Title: BcDNA:RE63063 (GEO12576p1), Drosophila melanogaster

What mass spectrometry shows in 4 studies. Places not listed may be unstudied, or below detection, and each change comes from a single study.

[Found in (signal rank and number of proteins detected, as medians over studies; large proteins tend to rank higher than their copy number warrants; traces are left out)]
* head: #2300 of 5300 (1 study)
* prepupa: #4700 of 6900 (1 study)

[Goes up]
* indirect flight muscles of adult Drosophila melanogaster | salm knockdown vs wild type | 2.7x (n=2)
* whole third instar Drosophila melanogaster larvae | heterozygous atg2 mutation vs mtDNA mutator alone | 2.3x (n=4)
* whole third instar Drosophila melanogaster larvae | heterozygous tim14 mutation vs mtDNA mutator alone | 3x (n=4)

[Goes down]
* Drosophila melanogaster prepupae | Lsp2 knockdown vs control | 1.8x (n=6)